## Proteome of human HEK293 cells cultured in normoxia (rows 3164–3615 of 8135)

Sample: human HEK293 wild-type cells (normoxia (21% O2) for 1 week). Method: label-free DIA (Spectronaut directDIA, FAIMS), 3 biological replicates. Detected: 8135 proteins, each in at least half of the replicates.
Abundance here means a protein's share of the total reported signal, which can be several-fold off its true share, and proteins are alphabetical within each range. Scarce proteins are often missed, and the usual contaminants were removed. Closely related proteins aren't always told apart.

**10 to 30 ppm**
AACS (Acetoacetyl-CoA synthetase); AAMDC (Mth938 domain-containing protein); AAR2 (Protein AAR2 homolog); ABR (Active breakpoint cluster region-related protein); ABRAXAS2 (BRISC complex subunit Abraxas 2); ACAD11 (Acyl-CoA dehydrogenase family member 11); ACSF2 (Medium-chain acyl-CoA ligase ACSF2, mitochondrial); ACTR10 (Actin-related protein 10); ADAM9 (Disintegrin and metalloproteinase domain-containing protein 9).
ADAMTS1 (A disintegrin and metalloproteinase with thrombospondin motifs 1); ADI1 (Acireductone dioxygenase); ADO (2-aminoethanethiol dioxygenase); AFG2A (ATPase family gene 2 protein homolog A); AGA (N(4)-(beta-N-acetylglucosaminyl)-L-asparaginase); AGPAT3 (1-acyl-sn-glycerol-3-phosphate acyltransferase gamma); AGTRAP (Type-1 angiotensin II receptor-associated protein); AIF1L (Allograft inflammatory factor 1-like); AK6 (Adenylate kinase isoenzyme 6).
AMOT (Angiomotin); ANAPC2 (Anaphase-promoting complex subunit 2); ANAPC5 (Anaphase-promoting complex subunit 5); ANKRD46 (Ankyrin repeat domain-containing protein 46); ANLN (Anillin); AP3S1 (AP-3 complex subunit sigma-1); APAF1 (Apoptotic protease-activating factor 1); APOBEC3B (DNA dC->dU-editing enzyme APOBEC-3B); ARFGAP3 (ADP-ribosylation factor GTPase-activating protein 3).
ARHGAP17 (Rho GTPase-activating protein 17); ARID4B (AT-rich interactive domain-containing protein 4B); ARL6IP4 (ADP-ribosylation factor-like protein 6-interacting protein 4); ARPP19 (cAMP-regulated phosphoprotein 19); ARRB2 (Beta-arrestin-2); ARSB (Arylsulfatase B); ASCC2 (Activating signal cointegrator 1 complex subunit 2); ASPSCR1 (Tether containing UBX domain for GLUT4); ATL1 (Atlastin-1).
ATP6V1D (V-type proton ATPase subunit D); ATRN (Attractin); B3GAT3 (Galactosylgalactosylxylosylprotein 3-beta-glucuronosyltransferase 3); B3GLCT (Beta-1,3-glucosyltransferase); BAK1 (Bcl-2 homologous antagonist/killer); BCKDK (Branched-chain alpha-ketoacid dehydrogenase kinase); BDH2 (Dehydrogenase/reductase SDR family member 6); BLM (RecQ-like DNA helicase BLM); BOD1 (Biorientation of chromosomes in cell division protein 1).
BOD1L1 (Biorientation of chromosomes in cell division protein 1-like 1); BRCA1 (Breast cancer type 1 susceptibility protein); BTAF1 (TATA-binding protein-associated factor 172); BUD13 (BUD13 homolog); C2CD5 (C2 domain-containing protein 5); C4A/C4B (Complement C4-A); C5orf24 (UPF0461 protein C5orf24); C8orf33 (UPF0488 protein C8orf33); CAAP1 (Caspase activity and apoptosis inhibitor 1).
CARM1 (Histone-arginine methyltransferase CARM1); CBR3 (Carbonyl reductase [NADPH] 3); CCDC127 (Coiled-coil domain-containing protein 127); CCDC93 (Coiled-coil domain-containing protein 93); CCN2 (CCN family member 2); CCS (Copper chaperone for superoxide dismutase); CD320 (CD320 antigen); CDC123 (Translation initiation factor eIF2 assembly protein); CDC42BPB (Serine/threonine-protein kinase MRCK beta).
CDCA7L (Cell division cycle-associated 7-like protein); CDK12 (Cyclin-dependent kinase 12); CDK9 (Cyclin-dependent kinase 9); CENPB (Major centromere autoantigen B); CERS6 (Ceramide synthase 6); CERT1 (Ceramide transfer protein); CFDP1 (Craniofacial development protein 1); CGGBP1 (CGG triplet repeat-binding protein 1); CHCHD4 (Mitochondrial intermembrane space import and assembly protein 40).
CHCHD6 (MICOS complex subunit MIC25); CHD2 (Chromodomain-helicase-DNA-binding protein 2); CHD3 (Chromodomain-helicase-DNA-binding protein 3); CHMP3 (Charged multivesicular body protein 3); CIAO2B (Cytosolic iron-sulfur assembly component 2B); CLGN (Calmegin); CLN5 (Bis(monoacylglycero)phosphate synthase CLN5); CNOT3 (CCR4-NOT transcription complex subunit 3); CNOT9 (CCR4-NOT transcription complex subunit 9).
COG7 (Conserved oligomeric Golgi complex subunit 7); COL14A1 (Collagen alpha-1(XIV) chain); COMMD2 (COMM domain-containing protein 2); COX11 (Cytochrome c oxidase assembly protein COX11, mitochondrial); COX19 (Cytochrome c oxidase assembly protein COX19); COX20 (Cytochrome c oxidase assembly protein COX20, mitochondrial); CPE (Carboxypeptidase E); CPT1A (Carnitine O-palmitoyltransferase 1, liver isoform); CSNK1D (Casein kinase I isoform delta).
CSNK1E (Casein kinase I isoform epsilon); CSNK1G3 (Casein kinase I isoform gamma-3); CSTF2T (Cleavage stimulation factor subunit 2 tau variant); CTDSPL2 (CTD small phosphatase-like protein 2); CUL4A (Cullin-4A); CYP20A1 (Cytochrome P450 20A1); DCAF8 (DDB1- and CUL4-associated factor 8); DCTN4 (Dynactin subunit 4); DDX28 (Probable ATP-dependent RNA helicase DDX28).
DEGS1 (Sphingolipid delta(4)-desaturase DES1); DHFR (Dihydrofolate reductase); DHODH (Dihydroorotate dehydrogenase (quinone), mitochondrial); DHX33 (ATP-dependent RNA helicase DHX33); DLG5 (Disks large homolog 5); DLGAP5 (Disks large-associated protein 5); DMAC2L (ATP synthase subunit s, mitochondrial); DNAAF10 (Dynein axonemal assembly factor 10); DNAJB12 (DnaJ homolog subfamily B member 12).
DNAJC1 (DnaJ homolog subfamily C member 1); DNAJC13 (DnaJ homolog subfamily C member 13); DNAJC2 (DnaJ homolog subfamily C member 2); DNMT3A (DNA (cytosine-5)-methyltransferase 3A); DOLPP1 (Dolichyldiphosphatase 1); EFHD2 (EF-hand domain-containing protein D2); EGFR (Epidermal growth factor receptor); EIF2A (Eukaryotic translation initiation factor 2A); EIF2B2 (Translation initiation factor eIF2B subunit beta).
EIF4ENIF1 (Eukaryotic translation initiation factor 4E transporter); ELMO2 (Engulfment and cell motility protein 2); ENDOG (Endonuclease G, mitochondrial); ENTR1 (Endosome-associated-trafficking regulator 1); EPB41L5 (Band 4.1-like protein 5); EPN2 (Epsin-2); ERC1 (ELKS/Rab6-interacting/CAST family member 1); ERCC2 (General transcription and DNA repair factor IIH helicase subunit XPD); ERCC3 (General transcription and DNA repair factor IIH helicase/translocase subunit XPB).
ERGIC2 (Endoplasmic reticulum-Golgi intermediate compartment protein 2); ERI3 (ERI1 exoribonuclease 3); ERLEC1 (Endoplasmic reticulum lectin 1); ERLIN1 (Erlin-1); ERO1B (ERO1-like protein beta); EXD2 (Exonuclease 3'-5' domain-containing protein 2); EXOC8 (Exocyst complex component 8); FADS1 (Acyl-CoA (8-3)-desaturase); FAM20B (Glycosaminoglycan xylosylkinase).
FAR1 (Fatty acyl-CoA reductase 1); FARP1 (FERM, ARHGEF and pleckstrin domain-containing protein 1); FAS (Tumor necrosis factor receptor superfamily member 6); FBXL20 (F-box/LRR-repeat protein 20); FCGRT (IgG receptor FcRn large subunit p51); FERMT2 (Fermitin family homolog 2); FGFR2 (Fibroblast growth factor receptor 2); FHL2 (Four and a half LIM domains protein 2); FHL3 (Four and a half LIM domains protein 3).
FKBP14 (Peptidyl-prolyl cis-trans isomerase FKBP14); FLAD1 (FAD synthase); FNBP1L (Formin-binding protein 1-like); FNBP4 (Formin-binding protein 4); FNTA (Protein farnesyltransferase/geranylgeranyltransferase type-1 subunit alpha); FXN (Frataxin, mitochondrial); FYN (Tyrosine-protein kinase Fyn); FYTTD1 (UAP56-interacting factor); GALNT3 (Polypeptide N-acetylgalactosaminyltransferase 3).
GATC (Glutamyl-tRNA(Gln) amidotransferase subunit C, mitochondrial); GATD1 (Glutamine amidotransferase-like class 1 domain-containing protein 1); GDPD1 (Lysophospholipase D GDPD1); GEMIN6 (Gem-associated protein 6); GGT1 (Glutathione hydrolase 1 proenzyme); GINS3 (DNA replication complex GINS protein PSF3); GLE1 (mRNA export factor GLE1); GLIPR2 (Golgi-associated plant pathogenesis-related protein 1); GLMN (Glomulin).
GLMP (Glycosylated lysosomal membrane protein); GMPPA (Mannose-1-phosphate guanylyltransferase regulatory subunit alpha); GOSR1 (Golgi SNAP receptor complex member 1); GPD1L (Glycerol-3-phosphate dehydrogenase 1-like protein); GPR89A/GPR89B (Golgi pH regulator A); GPRC5A (Retinoic acid-induced protein 3); GPX8 (Probable glutathione peroxidase 8); GSK3B (Glycogen synthase kinase-3 beta); GTF2A2 (Transcription initiation factor IIA subunit 2).
GTF2F2 (General transcription factor IIF subunit 2); GTF2H2C (General transcription factor IIH subunit 2-like protein); H6PD (GDH/6PGL endoplasmic bifunctional protein); HAUS1 (HAUS augmin-like complex subunit 1); HAUS8 (HAUS augmin-like complex subunit 8); HELLS (Lymphoid-specific helicase); HEXIM1 (Protein HEXIM1); HIP1R (Huntingtin-interacting protein 1-related protein); HMGN5 (High mobility group nucleosome-binding domain-containing protein 5).
HNRNPLL (Heterogeneous nuclear ribonucleoprotein L-like); HSPA12A (Heat shock 70 kDa protein 12A); HYCC1 (Hyccin); IMPDH1 (Inosine-5'-monophosphate dehydrogenase 1); INCENP (Inner centromere protein); INPP5K (Inositol polyphosphate 5-phosphatase K); INSR (Insulin receptor); INTS7 (Integrator complex subunit 7); IQGAP2 (Ras GTPase-activating-like protein IQGAP2).
ISCA2 (Iron-sulfur cluster assembly 2 homolog, mitochondrial); ITM2B (Integral membrane protein 2B); ITPRID2 (Protein ITPRID2); JADE3 (Protein Jade-3); JAK1 (Tyrosine-protein kinase JAK1); JTB (Protein JTB); KAT7 (Histone acetyltransferase KAT7); KHDRBS3 (KH domain-containing, RNA-binding, signal transduction-associated protein 3); KIAA0319L (Dyslexia-associated protein KIAA0319-like protein).
KIDINS220 (Kinase D-interacting substrate of 220 kDa); KIFC1 (Kinesin-like protein KIFC1); KMT2A (Histone-lysine N-methyltransferase 2A); KNOP1 (Lysine-rich nucleolar protein 1); KNTC1 (Kinetochore-associated protein 1); L2HGDH (L-2-hydroxyglutarate dehydrogenase, mitochondrial); LAMB1 (Laminin subunit beta-1); LAMB2 (Laminin subunit beta-2); LANCL2 (LanC-like protein 2).
LARP4B (La-related protein 4B); LENG8 (Leukocyte receptor cluster member 8); LGALS1 (Galectin-1); LGALS8 (Galectin-8); LIG1 (DNA ligase 1); LIMS1 (LIM and senescent cell antigen-like-containing domain protein 1); LONP2 (Lon protease homolog 2, peroxisomal); LPP (Lipoma-preferred partner); LRRC1 (Leucine-rich repeat-containing protein 1).
LRRC57 (Leucine-rich repeat-containing protein 57); LSG1 (Large subunit GTPase 1 homolog); LSM12 (Protein LSM12); LSM14B (Protein LSM14 homolog B); LZIC (Protein LZIC); MAP2 (Microtubule-associated protein 2); MAP2K1 (Dual specificity mitogen-activated protein kinase kinase 1); MAP7D3 (MAP7 domain-containing protein 3); MAPK14 (Mitogen-activated protein kinase 14).
MAX (Protein max); MBD1 (Methyl-CpG-binding domain protein 1); MBLAC2 (Acyl-coenzyme A thioesterase MBLAC2); MCCC1 (Methylcrotonoyl-CoA carboxylase subunit alpha, mitochondrial); MCRIP1 (Mapk-regulated corepressor-interacting protein 1); MED14 (Mediator of RNA polymerase II transcription subunit 14); MED23 (Mediator of RNA polymerase II transcription subunit 23); MET (Hepatocyte growth factor receptor); MFN1 (Mitofusin-1).
MGRN1 (E3 ubiquitin-protein ligase MGRN1); MIA2 (Melanoma inhibitory activity protein 2); MICA (MHC class I polypeptide-related sequence A); MICU1 (Calcium uptake protein 1, mitochondrial); MON2 (Protein MON2 homolog); MPP2 (MAGUK p55 subfamily member 2); MRC2 (C-type mannose receptor 2); MRPL32 (Large ribosomal subunit protein bL32m); MRPL57 (Large ribosomal subunit protein mL63).
MRPS25 (Small ribosomal subunit protein mS25); MT-ND1 (NADH-ubiquinone oxidoreductase chain 1); MTIF2 (Translation initiation factor IF-2, mitochondrial); MTX3 (Metaxin-3); NAA20 (N-alpha-acetyltransferase 20); NAGA (Alpha-N-acetylgalactosaminidase); NAGLU (Alpha-N-acetylglucosaminidase); NAPRT (Nicotinate phosphoribosyltransferase); NCAPG2 (Condensin-2 complex subunit G2).
NDRG3 (Protein NDRG3); NEK9 (Serine/threonine-protein kinase Nek9); NELFB (Negative elongation factor B); NEMF (Ribosome quality control complex subunit NEMF); NEO1 (Neogenin); NEXN (Nexilin); NF1 (Neurofibromin); NF2 (Merlin); NIBAN2 (Protein Niban 2).
NID1 (Nidogen-1); NKTR (NK-tumor recognition protein); NKX2-1 (Homeobox protein Nkx-2.1); NOSIP (Nitric oxide synthase-interacting protein); NR2C2AP (Nuclear receptor 2C2-associated protein); NSMCE4A (Non-structural maintenance of chromosomes element 4 homolog A); NSUN4 (5-cytosine rRNA methyltransferase NSUN4); NT5C3A (Cytosolic 5'-nucleotidase 3A); NUDCD3 (NudC domain-containing protein 3).
NUDT3 (Diphosphoinositol polyphosphate phosphohydrolase 1); ODR4 (Protein odr-4 homolog); OGFR (Opioid growth factor receptor); OSGEP (tRNA N6-adenosine threonylcarbamoyltransferase); PACC1 (Proton-activated chloride channel); PAM (Peptidyl-glycine alpha-amidating monooxygenase); PANK4 (4'-phosphopantetheine phosphatase); PARD6B (Partitioning defective 6 homolog beta); PCM1 (Pericentriolar material 1 protein).
PCNP (PEST proteolytic signal-containing nuclear protein); PDF (Peptide deformylase, mitochondrial); PDIA5 (Protein disulfide-isomerase A5); PDXDC1 (Pyridoxal-dependent decarboxylase domain-containing protein 1); PEG10 (Retrotransposon-derived protein PEG10); PEX11B (Peroxisomal membrane protein 11B); PEX14 (Peroxisomal membrane protein PEX14); PGM2L1 (Glucose 1,6-bisphosphate synthase); PHF10 (PHD finger protein 10).
PHKA1 (Phosphorylase b kinase regulatory subunit alpha, skeletal muscle isoform); PIGU (GPI-anchor transamidase component PIGU); PIK3C2A (Phosphatidylinositol 4-phosphate 3-kinase C2 domain-containing subunit alpha); PIK3C3 (Phosphatidylinositol 3-kinase catalytic subunit type 3); PLCG1 (1-phosphatidylinositol 4,5-bisphosphate phosphodiesterase gamma-1); PLEKHA5 (Pleckstrin homology domain-containing family A member 5); PLK1 (Serine/threonine-protein kinase PLK1); PLPP3 (Phospholipid phosphatase 3); PMF1 (Polyamine-modulated factor 1).
PNKP (Bifunctional polynucleotide phosphatase/kinase); PNPLA6 (Patatin-like phospholipase domain-containing protein 6); POP4 (Ribonuclease P protein subunit p29); PPHLN1 (Periphilin-1); PPM1A (Protein phosphatase 1A); PPM1B (Protein phosphatase 1B); PPP1R14B (Protein phosphatase 1 regulatory subunit 14B); PPP1R2 (Protein phosphatase inhibitor 2); PPP6R1 (Serine/threonine-protein phosphatase 6 regulatory subunit 1).
PPP6R3 (Serine/threonine-protein phosphatase 6 regulatory subunit 3); PREPL (Prolyl endopeptidase-like); PRIM2 (DNA primase large subunit); PRKCA (Protein kinase C alpha type); PRKCI (Protein kinase C iota type); PRORP (Mitochondrial ribonuclease P catalytic subunit); PRR12 (Proline-rich protein 12); PRRC1 (Protein PRRC1); PTGR3 (Prostaglandin reductase 3).
PTPRA (Receptor-type tyrosine-protein phosphatase alpha); PTPRG (Receptor-type tyrosine-protein phosphatase gamma); QPCTL (Glutaminyl-peptide cyclotransferase-like protein); QSOX2 (Sulfhydryl oxidase 2); QTRT1 (Queuine tRNA-ribosyltransferase catalytic subunit 1); RAB3GAP1 (Rab3 GTPase-activating protein catalytic subunit); RABIF (Guanine nucleotide exchange factor MSS4); RAI1 (Retinoic acid-induced protein 1); RAP2A (Ras-related protein Rap-2a).
RBM15B (Putative RNA-binding protein 15B); RBM45 (RNA-binding protein 45); RBMX2 (RNA-binding motif protein, X-linked 2); RBMXL1 (RNA binding motif protein, X-linked-like-1); RELCH (RAB11-binding protein RELCH); RETSAT (All-trans-retinol 13,14-reductase); RFT1 (Man(5)GlcNAc(2)-PP-dolichol translocation protein RFT1); RFTN1 (Raftlin); RHOG (Rho-related GTP-binding protein RhoG).
RIC8A (Chaperone Ric-8A); RNF185 (E3 ubiquitin-protein ligase RNF185); RNF5 (E3 ubiquitin-protein ligase RNF5); RNGTT (mRNA-capping enzyme); RPAP3 (RNA polymerase II-associated protein 3); RPL39/RPL39P5 (Large ribosomal subunit protein eL39); RPP38 (Ribonuclease P protein subunit p38); RPRD2 (Regulation of nuclear pre-mRNA domain-containing protein 2); RPS19BP1 (Active regulator of SIRT1).
RSU1 (Ras suppressor protein 1); RTF2 (Replication termination factor 2); RWDD1 (RWD domain-containing protein 1); SAMD1 (Sterile alpha motif domain-containing protein 1); SAMHD1 (Deoxynucleoside triphosphate triphosphohydrolase SAMHD1); SBF1 (Myotubularin-related protein 5); SDAD1 (Protein SDA1 homolog); SDCBP (Syntenin-1); SDE2 (Splicing regulator SDE2).
SDF2 (Stromal cell-derived factor 2); SEC11C (Signal peptidase complex catalytic subunit SEC11C); SEC61A2 (Protein transport protein Sec61 subunit alpha isoform 2); SELENOO (Protein adenylyltransferase SelO, mitochondrial); SETD1A (Histone-lysine N-methyltransferase SETD1A); SFXN3 (Sideroflexin-3); SFXN4 (Sideroflexin-4); SIGMAR1 (Sigma non-opioid intracellular receptor 1); SLC12A7 (Solute carrier family 12 member 7).
SLC20A1 (Sodium-dependent phosphate transporter 1); SLC25A17 (Peroxisomal membrane protein PMP34); SLC27A3 (Long-chain fatty acid transport protein 3); SLC2A3 (Solute carrier family 2, facilitated glucose transporter member 3); SLC35F6 (Solute carrier family 35 member F6); SLC49A4 (Solute carrier family 49 member 4); SLC4A1AP (Kanadaptin); SLC7A1 (High affinity cationic amino acid transporter 1); SLC7A5 (Large neutral amino acids transporter small subunit 1).
SMAD2 (Mothers against decapentaplegic homolog 2); SMARCA2 (SWI/SNF-related matrix-associated actin-dependent regulator of chromatin subfamily A member 2); SMN1 (Survival motor neuron protein); SNIP1 (Smad nuclear-interacting protein 1); SNTB1 (Beta-1-syntrophin); SNX17 (Sorting nexin-17); SORD (Sorbitol dehydrogenase); SPC25 (Kinetochore protein Spc25); SPIN1 (Spindlin-1).
SPPL2A (Signal peptide peptidase-like 2A); SQSTM1 (Sequestosome-1); SRFBP1 (Serum response factor-binding protein 1); SS18 (Protein SSXT); STAMBP (STAM-binding protein); STK11IP (Serine/threonine-protein kinase 11-interacting protein); STRIP1 (Striatin-interacting protein 1); STX16 (Syntaxin-16); STX18 (Syntaxin-18).
SV2A (Synaptic vesicle glycoprotein 2A); SYVN1 (E3 ubiquitin-protein ligase synoviolin); TAB1 (TGF-beta-activated kinase 1 and MAP3K7-binding protein 1); TAP2 (Antigen peptide transporter 2); TBC1D13 (TBC1 domain family member 13); TBC1D24 (TBC1 domain family member 24); TDRKH (Tudor and KH domain-containing protein); TMA16 (Translation machinery-associated protein 16); TMEM165 (Putative divalent cation/proton antiporter TMEM165).
TMEM259 (Membralin); TMEM59 (Transmembrane protein 59); TMOD1 (Tropomodulin-1); TOE1 (Target of EGR1 protein 1); TOLLIP (Toll-interacting protein); TRIM24 (Transcription intermediary factor 1-alpha); TRIM33 (E3 ubiquitin-protein ligase TRIM33); TRIP4 (Activating signal cointegrator 1); TRMT2A (tRNA (uracil-5-)-methyltransferase homolog A).
TRNT1 (CCA tRNA nucleotidyltransferase 1, mitochondrial); TSSC4 (U5 small nuclear ribonucleoprotein TSSC4); TUBGCP4 (Gamma-tubulin complex component 4); TXNDC9 (Thioredoxin domain-containing protein 9); TXNRD2 (Thioredoxin reductase 2, mitochondrial); UBA5 (Ubiquitin-like modifier-activating enzyme 5); UBE2T (Ubiquitin-conjugating enzyme E2 T); UBFD1 (Ubiquitin domain-containing protein UBFD1); UBXN6 (UBX domain-containing protein 6).
UBXN7 (UBX domain-containing protein 7); UHRF2 (E3 ubiquitin-protein ligase UHRF2); UNC119B (Protein unc-119 homolog B); UPF3B (Regulator of nonsense transcripts 3B); UQCC6 (Ubiquinol-cytochrome c reductase complex assembly factor 6); USF2 (Upstream stimulatory factor 2); USP15 (Ubiquitin carboxyl-terminal hydrolase 15); USP16 (Ubiquitin carboxyl-terminal hydrolase 16); USP9Y (Ubiquitin carboxyl-terminal hydrolase 9Y).
VPS13A (Intermembrane lipid transfer protein VPS13A); VPS16 (Vacuolar protein sorting-associated protein 16 homolog); VPS28 (Vacuolar protein sorting-associated protein 28 homolog); VPS33A (Vacuolar protein sorting-associated protein 33A); VPS52 (Vacuolar protein sorting-associated protein 52 homolog); VPS53 (Vacuolar protein sorting-associated protein 53 homolog); VPS72 (Vacuolar protein sorting-associated protein 72 homolog); VRK2 (Serine/threonine-protein kinase VRK2); VRK3 (Serine/threonine-protein kinase VRK3).
VTI1A (Vesicle transport through interaction with t-SNAREs homolog 1A); WARS2 (Tryptophan--tRNA ligase, mitochondrial); WASH3P/WASH2P (Putative WAS protein family homolog 3); WASHC2A (WASH complex subunit 2A); WDR70 (WD repeat-containing protein 70); WDR76 (WD repeat-containing protein 76); WLS (Protein wntless homolog); XPO4 (Exportin-4); YEATS4 (YEATS domain-containing protein 4).
YIPF4 (Protein YIPF4); YIPF6 (Protein YIPF6); YTHDC1 (YTH domain-containing protein 1); ZC3H7B (Zinc finger CCCH domain-containing protein 7B); ZCCHC3 (Zinc finger CCHC domain-containing protein 3); ZCCHC8 (Zinc finger CCHC domain-containing protein 8); ZDHHC13 (Palmitoyltransferase ZDHHC13); ZFPL1 (Zinc finger protein-like 1); ZMYM2 (Zinc finger MYM-type protein 2).
ZNF318 (Zinc finger protein 318); ZNF512B (Zinc finger protein 512B).